**PC O-22:0_16:0**

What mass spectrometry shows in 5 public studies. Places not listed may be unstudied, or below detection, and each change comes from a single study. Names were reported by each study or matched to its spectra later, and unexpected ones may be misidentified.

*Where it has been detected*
- 1771 cells (Canis lupus familiaris): 1 study
- Abram cells (Canis lupus familiaris): 1 study
- Bliley cells (Canis lupus familiaris): 1 study
- CML10C2 cells (Canis lupus familiaris): 1 study
- CML6M cells (Canis lupus familiaris): 1 study
- CMT27 cells (Canis lupus familiaris): 1 study
- CTAC cells (Canis lupus familiaris): 1 study
- D17 cells (Canis lupus familiaris): 1 study
- DH82 cells (Canis lupus familiaris): 1 study
- Den-HSA cells (Canis lupus familiaris): 1 study
- Gracie cells (Canis lupus familiaris): 1 study
- Jones cells (Canis lupus familiaris): 1 study
- McKinley cells (Canis lupus familiaris): 1 study
- OS24 cells (Canis lupus familiaris): 1 study
- OSA8 cells (Canis lupus familiaris): 1 study
- PARKS cells (Canis lupus familiaris): 1 study
- SB cells (Canis lupus familiaris): 1 study
- STSA-1 cells (Canis lupus familiaris): 1 study
- Tyler1 cells (Canis lupus familiaris): 1 study
- Tyler2 cells (Canis lupus familiaris): 1 study
- HEK293 cells (Homo sapiens): 1 study
- dedifferentiated liposarcoma cells (Homo sapiens): 1 study
- HCT116 spheroids (Homo sapiens): 1 study
- HT-29 spheroids (Homo sapiens): 1 study
- MIA PaCa-2 cells (Homo sapiens): 1 study
- small intestine (Mus musculus): 1 study

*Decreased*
- human MiaPaCa2 pancreatic cancer cells | gemcitabine-resistant vs control | 1.7× (n=3)